Proteins co-purifying with GFP-tagged SNA-1 from Caenorhabditis elegans embryo extract

SNA-1 is a protein specific to the SL1 snRNP, the particle that donates the spliced leader RNA joined to the 5′ end of most C. elegans pre-mRNAs by trans-splicing. The endogenous sna-1 gene was tagged with GFP by CRISPR. Embryonic extract from these worms was incubated with either anti-GFP nanobody beads or plain agarose beads, and the bound proteins were compared.

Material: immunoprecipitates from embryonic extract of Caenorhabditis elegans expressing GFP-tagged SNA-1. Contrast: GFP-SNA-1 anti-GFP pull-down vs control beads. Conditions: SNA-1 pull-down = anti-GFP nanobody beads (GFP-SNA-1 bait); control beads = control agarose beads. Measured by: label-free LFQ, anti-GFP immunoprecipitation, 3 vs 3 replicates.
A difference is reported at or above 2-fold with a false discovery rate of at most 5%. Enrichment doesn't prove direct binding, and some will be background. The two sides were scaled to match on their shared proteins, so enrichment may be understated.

Of 134 proteins compared, 36 were enriched.

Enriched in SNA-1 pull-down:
Gene name	Protein	Fold	Same direction in
asp-4	Aspartic protease 4	26x	3/3
tbb-1	Tubulin beta chain	7.9x	3/3
prdx-2	Peroxiredoxin prdx-2	7.6x	3/3
hsp-3	Heat shock 70 kDa protein C	5.2x	3/3
tba-1	Tubulin alpha chain	4.6x	3/3
tba-2	Tubulin alpha-2 chain	4x	3/3
inf-1	Eukaryotic initiation factor 4A	3.2x	3/3
rnr-1	Ribonucleoside-diphosphate reductase large subunit	3.1x	3/3
hsp-1	Heat shock protein hsp-1	2.8x	3/3
cpl-1	Cathepsin L-like	2.8x	3/3
cpz-1	Cathepsin Z-1	2.1x	2/2

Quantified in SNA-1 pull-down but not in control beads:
Gene name	Protein name	Replicates detected
sna-2	Small Nuclear RNA (snRNA) Associated protein	3/3
sna-1	Small Nuclear RNA (snRNA) Associated protein	3/3
snr-3	Probable small nuclear ribonucleoprotein Sm D1	3/3
snr-1	Small nuclear ribonucleoprotein Sm D3	3/3
snr-6	Probable small nuclear ribonucleoprotein E	3/3
snr-5	Probable small nuclear ribonucleoprotein F	3/3
snr-7	Probable small nuclear ribonucleoprotein G	3/3
snr-4	Probable small nuclear ribonucleoprotein Sm D2	3/3
aagr-2	P-type domain-containing protein	3/3
hsp-6	Heat shock protein hsp-6	3/3
kin-10	Casein kinase II subunit beta	3/3
prp-8	Pre-mRNA-splicing factor 8 homolog	3/3
sna-3	NADAR domain-containing protein	3/3
gfat-1	glutamine--fructose-6-phosphate transaminase (isomerizing)	3/3
Y37D8A.2	Putative phospholipase B-like 1	3/3
smn-1	Survival motor neuron protein	3/3
hsp-4	Endoplasmic reticulum chaperone BiP homolog	3/3
prp-19	Pre-mRNA-processing factor 19	3/3
rpn-1	26S proteasome non-ATPase regulatory subunit 2	3/3
suca-1	Succinate--CoA ligase [ADP-forming] subunit beta, mitochondrial	3/3
ragc-1	Ras-related GTP-binding protein C	3/3
clec-266	C-type lectin domain-containing protein	3/3
pyr-1	Multifunctional protein pyr-1	3/3
raga-1	GTP-binding protein	3/3
snrp-200	U5 small nuclear ribonucleoprotein 200 kDa helicase	3/3

The Sm ring proteins SNR-1, -3, -4, -5, -6 and -7 were detected only with the SNA-1 bait, together with its partner SNA-2 and the core spliceosomal protein PRP-8. This is the expected make-up of an snRNP. Tubulins, heat shock chaperones and lysosomal proteases such as ASP-4 and cathepsins are also enriched; such proteins often bind beads non-specifically, so their link to the SL1 snRNP needs independent support.